**TOMM20 (Mitochondrial import receptor subunit TOM20 homolog) in Homo sapiens [Q15388] (entries 1 to 204 of 612)**

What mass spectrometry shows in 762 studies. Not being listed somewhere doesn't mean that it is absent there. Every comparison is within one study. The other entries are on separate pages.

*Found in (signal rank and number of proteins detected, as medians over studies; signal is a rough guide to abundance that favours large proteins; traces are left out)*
  blastocyst | rank 160 of 5800 (1 study)
  bile duct | rank 200 of 4600 (1 study)
  2-cell embryo | rank 290 of 6100 (1 study)
  germinal vesicle oocytes | rank 300 of 6000 (1 study)
  stem cell-derived islets | rank 290 of 4700 (1 study)
  Merkel cell carcinoma xenograft tumor (Homo sapiens with Mus musculus) | rank 450 of 11000 (1 study)
  IMR-90 cells | rank 380 of 7500 (1 study)
  transplanted colon organoids | rank 310 of 4700 (1 study)
  pheochromocytoma cells | rank 290 of 3600 (1 study)
  BE(2)-C cells | rank 460 of 7400 (1 study)
  colon goblet cells | rank 470 of 6800 (1 study)
  HEL cells | rank 450 of 5500 (1 study)
  OV231 cells | rank 560 of 7200 (1 study)
  A549-ACE2 cells (Homo sapiens with Severe acute respiratory syndrome-related coronavirus) | rank 530 of 5700 (1 study)
  22Rv1 cells | rank 600 of 6300 (4 studies, 370 to 1800)
  HEK293 Flp-In cells | rank 700 of 8400 (1 study)
  colon organoids | rank 660 of 7500 (1 study)
  imBMEP-A cells | rank 460 of 3500 (1 study)
  CD4+ CAR-T cells | rank 580 of 5100 (1 study)
  SEM cells | rank 770 of 8100 (1 study)
  Flp-In 293 cells | rank 810 of 7700 (1 study)
  hematopoietic stem cells | rank 600 of 3500 (1 study)
  SK-BR-3 cells | rank 770 of 5600 (3 studies, 700 to 3500)
  Calu-3 cells | rank 890 of 7400 (2 studies, 840 to 950)
  EBC-1 cells | rank 960 of 7100 (1 study)
  Huh7 cells | rank 970 of 7200 (11 studies, middle half 760 to 2000)
  SK-MEL-147 cells | rank 1000 of 8000 (1 study)
  Purkinje cells | rank 680 of 3400 (1 study)
  bone marrow mesenchymal progenitor cells | rank 690 of 3500 (1 study)
  HD-MB03 cells | rank 790 of 4300 (2 studies, 760 to 820)
  OV81.2 cells | rank 1000 of 7200 (1 study)
  KG-1 cells | rank 940 of 6000 (1 study)
  HL-60 cells | rank 820 of 4600 (4 studies, 350 to 2500)
  CuFi-5 cells | rank 770 of 3700 (1 study)
  PEO1 cells | rank 1000 of 6300 (1 study)
  PLB-985 cells | rank 980 of 5900 (1 study)
  SET-2 cells | rank 990 of 5900 (1 study)
  OCI-AML2 cells | rank 940 of 5200 (2 studies, 790 to 1100)
  trophectoderm-like cells | rank 1200 of 8600 (1 study)
  OVCAR-3 cells | rank 1200 of 8700 (2 studies)
  LGG275 astrocytoma cells | rank 960 of 5300 (1 study)
  ChiPS4 cells | rank 820 of 3900 (1 study)
  NCI-H1975 cells | rank 1200 of 7900 (1 study)
  HCT-15 cells | rank 1000 of 5900 (2 studies, 940 to 1100)
  RCC4 cells | rank 1100 of 6300 (1 study)
  interventricular septum | rank 980 of 5400 (1 study)
  A431 cells | rank 900 of 4400 (3 studies, 660 to 1500)
  fibroblasts | rank 1200 of 7300 (3 studies, 910 to 4500)
  OCI-AML5 cells | rank 1000 of 5900 (1 study)
  neurons | rank 1000 of 5800 (1 study)
  neural stem cells | rank 1300 of 8400 (2 studies, 930 to 1700)
  Calu-3 cells (Homo sapiens with Severe acute respiratory syndrome coronavirus 2) | rank 1200 of 7400 (3 studies, 1200 to 4600)
  UT-7 cells | rank 1100 of 5900 (1 study)
  Huh7 cells (Homo sapiens with Dengue virus) | rank 620 of 1800 (1 study)
  KG-1a cells | rank 1100 of 6000 (1 study)
  rectal cancer | rank 930 of 4000 (1 study)
  hippocampus | rank 1100 of 5300 (1 study)
  double-positive cells | rank 1100 of 5800 (1 study)
  CA1 region of hippocampus | rank 1100 of 5300 (1 study)
  MOLM-13 cells | rank 1200 of 5800 (3 studies, 570 to 1300)
  A549-ACE2 cells | rank 1100 of 5700 (3 studies, 670 to 1700)
  293T cells | rank 1300 of 7600 (1 study)
  OPM-2 cells | rank 1400 of 8100 (1 study)
  HEL92.1.7 cells | rank 1200 of 5800 (1 study)
  MV4-11 cells | rank 1200 of 6700 (4 studies, 690 to 4500)
  Kasumi-1 cells | rank 1100 of 5200 (2 studies, 880 to 1300)
  entorhinal cortex | rank 1100 of 4800 (1 study)
  microglia | rank 1300 of 7200 (1 study)
  differentiated neural progenitor cells | rank 1200 of 5900 (1 study)
  HEK293 cells | rank 1200 of 6000 (40 studies, middle half 760 to 1900)
  BLM cells | rank 1400 of 7700 (1 study)
  Huh7 cells (Homo sapiens with Severe acute respiratory syndrome coronavirus 2) | rank 1400 of 7600 (1 study)
  HAP1 cells | rank 1300 of 7100 (11 studies, middle half 990 to 2500)
  valve interstitial cells | rank 1400 of 7600 (1 study)
  NB4 cells | rank 1200 of 6000 (1 study)
  H1299 cells | rank 1400 of 7500 (2 studies, 500 to 2200)
  293T cells (Homo sapiens with Severe acute respiratory syndrome coronavirus 2) | rank 1400 of 7600 (1 study)
  liver metastasis | rank 1300 of 7000 (1 study)
  SK-MEL-2 cells | rank 1300 of 6600 (1 study)
  RS4;11 cells | rank 1200 of 5800 (1 study)
  LP-1 cells | rank 1500 of 8100 (1 study)
  breast tumor | rank 1100 of 4500 (4 studies, 880 to 2700)
  PC-3 cells | rank 1400 of 7500 (5 studies, 590 to 2300)
  A549-ACE2 cells (Homo sapiens with Severe acute respiratory syndrome coronavirus 2) | rank 1200 of 5700 (3 studies, 460 to 1800)
  T-REx-293 cells | rank 1400 of 7100 (2 studies, 930 to 1800)
  adipose-derived stem cells | rank 900 of 3100 (1 study)
  MAST109 cells | rank 1500 of 8700 (1 study)
  THP-1 cells (Homo sapiens with Semliki Forest virus) | rank 1200 of 4900 (1 study)
  leukemic stem/progenitor cells | rank 1500 of 7800 (1 study)
  SIG-M5 cells | rank 1300 of 5800 (1 study)
  astrocytes (Homo sapiens with Human immunodeficiency virus 1 with Severe acute respiratory syndrome coronavirus 2) | rank 1200 of 5600 (1 study)
  MCF10A cells | rank 1300 of 6300 (7 studies, 210 to 3800)
  THP-1 macrophages | rank 1200 of 4900 (7 studies, 480 to 2700)
  T cells | rank 1100 of 4200 (6 studies, 600 to 2000)
  pancreatic islets | rank 1400 of 6900 (1 study)
  KCNR cells | rank 1600 of 8700 (1 study)
  ME-1 cells | rank 1300 of 5800 (1 study)
  Mast97 cells | rank 1600 of 8700 (1 study)
  gingival epithelial cells | rank 570 of 1100 (1 study)
  SKM-1 cells | rank 1300 of 6000 (1 study)
  neural progenitor cells | rank 1400 of 6500 (4 studies, 290 to 1700)
  prefrontal cortex | rank 1600 of 8500 (1 study)
  PL-21 cells | rank 1300 of 5700 (1 study)
  cerebral cortex | rank 1300 of 5500 (5 studies, 900 to 2100)
  RMG-1 cells | rank 880 of 2500 (1 study)
  cholangiocytes | rank 1500 of 7500 (1 study)
  A2780 cells | rank 1500 of 7600 (2 studies, 760 to 2300)
  mobilized peripheral blood CD34+ cells | rank 1600 of 8300 (1 study)
  astrocytes (Homo sapiens with Severe acute respiratory syndrome coronavirus 2) | rank 1300 of 5600 (1 study)
  LUHMES cells | rank 1200 of 4700 (2 studies, 660 to 1800)
  temporal cortex | rank 1200 of 4800 (2 studies, 930 to 1500)
  HEK293T cells | rank 1300 of 5700 (31 studies, middle half 780 to 2600)
  amniotic fluid cells | rank 940 of 2700 (1 study)
  1411H cells | rank 830 of 2100 (1 study)
  tumor pericytes | rank 1400 of 5600 (1 study)
  U2OS cells | rank 1300 of 5400 (7 studies, 680 to 4600)
  iPSC-derived cardiac cells | rank 1500 of 6800 (1 study)
  MD55A3 cells | rank 1600 of 7700 (1 study)
  low-grade serous ovarian carcinoma cell lines | rank 1400 of 5500 (1 study)
  anterior lens capsule | rank 1400 of 5500 (1 study)
  WM239A cells | rank 1600 of 7200 (1 study)
  perirhinal cortex | rank 1300 of 4900 (1 study)
  ML-2 cells | rank 1400 of 5800 (1 study)
  H441 cells | rank 1600 of 7600 (3 studies, 950 to 5500)
  MM6 cells | rank 1400 of 5900 (1 study)
  esophagus | rank 1400 of 5800 (3 studies, 970 to 4000)
  SW620 cells | rank 1500 of 6700 (4 studies, 880 to 2700)
  Mono-Mac-6 cells | rank 1500 of 6000 (1 study)
  left ventricle | rank 1300 of 5000 (5 studies, 900 to 2800)
  Jurkat cells | rank 1500 of 6700 (8 studies, middle half 1000 to 2100)
  HT-29 cells | rank 1600 of 7500 (5 studies, 840 to 4300)
  proximal tubular epithelial cells | rank 1500 of 6400 (1 study)
  HepG2 cells | rank 1600 of 7400 (14 studies, middle half 1300 to 1800)
  pericytes (Homo sapiens with Human immunodeficiency virus 1 with Severe acute respiratory syndrome coronavirus 2) | rank 1500 of 6500 (1 study)
  RPTEC/TERT1 cells | rank 1200 of 4000 (1 study)
  left atrium | rank 1400 of 5300 (1 study)
  SUP-T1 cells | rank 1000 of 2700 (2 studies, 670 to 1300)
  iPSC-derived neurons | rank 1700 of 7500 (2 studies, 740 to 2600)
  A375 cells | rank 1500 of 5800 (11 studies, middle half 940 to 2100)
  oral squamous cell carcinoma tissue | rank 800 of 1700 (1 study)
  small airway | rank 1000 of 2600 (1 study)
  OCI-AML3 cells | rank 1400 of 5200 (2 studies, 1200 to 1700)
  SeAx cells | rank 1200 of 3500 (1 study)
  HCT116 cells | rank 1500 of 5600 (26 studies, middle half 1100 to 2300)
  SD-1 cells | rank 1500 of 5700 (1 study)
  pericytes (Homo sapiens with Severe acute respiratory syndrome coronavirus 2) | rank 1600 of 6500 (1 study)
  SW480 cells | rank 1700 of 6700 (6 studies, 1000 to 3600)
  AMO-1 cells | rank 1300 of 3900 (2 studies, 870 to 1700)
  U937 cells | rank 1500 of 5400 (6 studies, 610 to 4100)
  RD cells | rank 1800 of 7700 (2 studies, 1600 to 1900)
  iPSC-derived myoblasts | rank 1500 of 5700 (1 study)
  LPS141 cells | rank 1700 of 6600 (1 study)
  H4 neuroglioma cells | rank 1200 of 3500 (1 study)
  keratinocytes | rank 1300 of 4100 (4 studies, 1000 to 2800)
  lung adenocarcinoma cells | rank 1700 of 7100 (2 studies, 1500 to 2000)
  ERα-CALUX cells | rank 1400 of 4700 (1 study)
  colorectal adenoma | rank 1500 of 5200 (2 studies, 840 to 2200)
  LS174T cells | rank 1400 of 4700 (2 studies, 1100 to 1700)
  UM-UC-3 cells | rank 1500 of 5200 (1 study)
  iPSC-derived midbrain dopaminergic neurons | rank 1700 of 6800 (2 studies, 680 to 2800)
  intestinal epithelial cell monolayers | rank 1600 of 5500 (1 study)
  SU.86.86 cells | rank 1900 of 7900 (1 study)
  EA.hy926 cells | rank 1900 of 7900 (2 studies, 1700 to 2100)
  PANC-1 cells | rank 1900 of 7800 (3 studies, 890 to 2800)
  jejunal enteroids | rank 1700 of 6700 (1 study)
  prostate cancer organoids | rank 1800 of 7100 (1 study)
  U-87 MG cells | rank 1800 of 7400 (3 studies, 1600 to 2000)
  EOL-1 cells | rank 1600 of 5900 (1 study)
  glioblastoma primary cells | rank 1200 of 3200 (1 study)
  epithelium overlying fibroblastic foci | rank 1100 of 2500 (1 study)
  RPE1 cells | rank 1500 of 4600 (3 studies, 1100 to 3000)
  cerebral organoids | rank 1900 of 7500 (3 studies, 1700 to 4200)
  adrenal gland | rank 1800 of 6900 (2 studies, 1700 to 1900)
  iPSC-derived endothelial cells | rank 1800 of 6700 (1 study)
  TT cells | rank 2000 of 8100 (1 study)
  NCI-H660 cells | rank 2100 of 9500 (1 study)
  patient-derived tumoroids | rank 1800 of 6600 (1 study)
  cardiac organoids | rank 1600 of 5200 (2 studies, 890 to 2300)
  THP-1 cells | rank 1600 of 5500 (14 studies, middle half 1100 to 2500)
  LNCaP AI cells | rank 1800 of 6700 (1 study)
  K562 cells | rank 1700 of 6200 (18 studies, middle half 1100 to 2600)
  MNT-1 cells | rank 1700 of 5800 (2 studies, 1100 to 2300)
  Caco-2 cells | rank 1600 of 5200 (3 studies, 1500 to 2700)
  Burkitt lymphoma tumor | rank 1600 of 4900 (1 study)
  tumor | rank 1800 of 6200 (1 study)
  Huh7 cells (Homo sapiens with Zika virus) | rank 950 of 1800 (1 study)
  honeycomb cyst airway | rank 1300 of 3500 (1 study)
  iPS cells | rank 1900 of 7100 (2 studies, 1300 to 2600)
  LNCaP cells | rank 1800 of 6300 (4 studies, 810 to 2400)
  MDA-MB-436 cells | rank 920 of 1600 (1 study)
  jejunal enterocytes | rank 1800 of 6200 (1 study)
  N/TERT-1 keratinocytes | rank 1900 of 6900 (1 study)
  U1 cells (Homo sapiens with Human immunodeficiency virus 1) | rank 1900 of 6400 (1 study)
  soleus muscle | rank 1400 of 3600 (1 study)
  LN-18 cells | rank 1100 of 2300 (1 study)
  alveoli | rank 880 of 1400 (1 study)
  MIA PaCa-2 cells | rank 1800 of 5600 (8 studies, middle half 1000 to 3400)
  cultured cancer cells | rank 2200 of 8300 (1 study)
  embryonic stem cells | rank 2000 of 7200 (5 studies, 810 to 4300)
  pericytes | rank 1900 of 6500 (1 study)
  AC16 cells | rank 1900 of 6500 (2 studies, 810 to 3000)
  BT12 cells | rank 1200 of 2400 (1 study)
  pancreas | rank 1800 of 5400 (2 studies, 1400 to 2200)
  LX-2 cells | rank 2100 of 7300 (2 studies, 1700 to 2400)